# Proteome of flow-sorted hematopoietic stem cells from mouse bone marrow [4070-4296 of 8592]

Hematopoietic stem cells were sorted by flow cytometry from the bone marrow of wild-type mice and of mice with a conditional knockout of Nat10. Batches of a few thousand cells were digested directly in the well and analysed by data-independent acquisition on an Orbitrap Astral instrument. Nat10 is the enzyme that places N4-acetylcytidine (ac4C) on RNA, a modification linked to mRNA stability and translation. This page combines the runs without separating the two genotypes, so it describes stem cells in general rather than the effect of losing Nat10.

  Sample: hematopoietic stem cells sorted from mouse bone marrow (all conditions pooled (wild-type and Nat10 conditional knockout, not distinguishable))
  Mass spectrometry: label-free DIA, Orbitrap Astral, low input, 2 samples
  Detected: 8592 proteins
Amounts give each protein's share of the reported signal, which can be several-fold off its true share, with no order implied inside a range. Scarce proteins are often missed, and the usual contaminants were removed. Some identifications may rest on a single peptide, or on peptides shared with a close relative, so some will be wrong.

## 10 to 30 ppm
  Abcb6
  Abcb8
  Abcd4
  Acot8
  Acsl3
  Ago3
  Aim2
  Alg1
  Alg13
  Angpt1
  Apaf1
  Appl2
  Arg1
  Arhgef18
  Arl6ip4
  Armt1
  Ass1
  Atf7ip
  Atm
  Atpaf2
  B4galt1
  Banf1
  Baz2a
  Bicd2
  Bud23
  Ca1
  Cars2
  Ccdc88b
  Cd200
  Cd38
  Cd93
  Celf1
  Cemip2
  Cep120
  Chaf1b
  Chek1
  Cnot9
  Cnrip1
  Commd6
  Coq3
  Coq4
  Csnk1e
  Cyb5b
  Cyp2d26
  Dclk1
  Dctn5
  Ddx49
  Dennd4c
  Dhx58
  Dnajb12
  Dock10
  Ebf3
  Ece1
  Elane
  Enpp6
  Eogt
  Ep300
  Epc2
  Ephx2
  Erc1
  Ercc4
  F2
  Fabp5
  Fam120c
  Fam133b
  Fbxo3
  Fbxw8
  Fiz1
  Focad
  Foxred1
  Frmd4a
  Gas6
  Gfm2
  Gimap8
  Gnl3l
  Gnpnat1
  Golph3l
  Gpr173
  Gse1
  Gsk3a
  Gsk3b
  Haus5
  Hdac7
  Heatr5b
  Helb
  Helz2
  Hfe
  Hkdc1
  Hmg20b
  Hmga2
  Hsd11b1
  Ifit1
  Igfbp7
  Il27ra
  Insr
  Irf2bpl
  Jagn1
  Kat6a
  Kcnj8
  Kri1
  Krr1
  Lactb
  Ltc4s
  Maff
  Map2k2
  Mcur1
  Med1
  Med18
  Mef2c
  Mettl13
  Mns1
  Morf4l2
  Mrpl16
  Msmo1
  Mtnd4
  Mtnd5
  Mtss1
  Mug1
  Myo7a
  Naprt
  Nek7
  Nfrkb
  Nfyc
  Nip7
  Nit1
  Nmnat3
  Nop9
  Nrde2
  Nsd1
  Nsmaf
  Orai1
  P3h3
  Pan3
  Pank2
  Pank4
  Pbk
  Pcbp3
  Pde5a
  Pdgfrb
  Pepd
  Phf8
  Phpt1
  Pi4k2a
  Pik3c2a
  Pik3c3
  Plscr1
  Plxna4
  Plxnd1
  Pnpla8
  Pold2
  Ppfibp1
  Ppp1r21
  Ppp3cb
  Ppp6r3
  Prkdc
  Pros1
  Ptpmt1
  Pxn
  Qrich1
  Qrsl1
  Rab44
  Rab6b
  Rap2b
  Rfx5
  Rgs19
  Rhob/Rhoc/Rhoa
  Riok1
  Rnf185
  Rps21
  Scara3
  Scarb1
  Sdhaf4
  Sdr39u1
  Sec24a
  Setd7
  Sirt5
  Slc29a3
  Slc35a1
  Slc39a7
  Slc66a3
  Smg6
  Smpd2
  Snap47
  Snx30
  Spg21
  Spryd7
  St3gal1
  Stam2
  Stn1
  Surf2
  Taf5l
  Taf8
  Tbc1d10b
  Tbc1d10c
  Tbc1d8b
  Tbca
  Tet3
  Tmcc3
  Tmem11
  Tnpo2
  Tom1
  Tpt1
  Trafd1
  Trappc5
  Trim34a
  Trmt11
  Tsc22d4
  Tsfm
  Uba5
  Uqcc2
  Utp23
  Vav3
  Vps18
  Vps33b
  Vsir
  Wdhd1
  Wdr4
  Wdr89
  Yeats2
  Zhx2
  Zkscan3
  Zmiz1
  Zmiz2
  Znf385a
  Znf608
  Znfx1
  Znhit3